# Sus scrofa Insulin-like growth factor-binding protein 5 (IGFBP5) [Q28985]

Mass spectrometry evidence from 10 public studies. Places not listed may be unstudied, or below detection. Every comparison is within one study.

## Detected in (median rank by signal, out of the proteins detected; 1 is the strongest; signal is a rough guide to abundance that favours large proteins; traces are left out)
* adenohypophysis: no. 36 of 2600 (1 study)
* pituitary gland: no. 670 of 6400 (1 study)
* cerebrospinal fluid: no. 450 of 740 (1 study)
* glomerulus: no. 770 of 1400 (1 study)
* anterior pituitary cells: no. 1800 of 6400 (1 study)
* fermented sausage (Sus scrofa with Lactococcus lactis): no. 1100 of 1900 (1 study)
* right atrium: no. 2700 of 5200 (1 study)
* endometrium: no. 2700 of 5100 (1 study)
* left atrium: no. 2900 of 5200 (1 study)
* caudate nucleus: no. 3000 of 5100 (1 study)
* pancreas: no. 3600 of 6000 (1 study)

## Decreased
* blood plasma of female Yorkshire pigs depleted of abundant proteins, 36 h into the experiment; abdominal sepsis with early APRV vs sham laparotomy: 2-fold (n=4)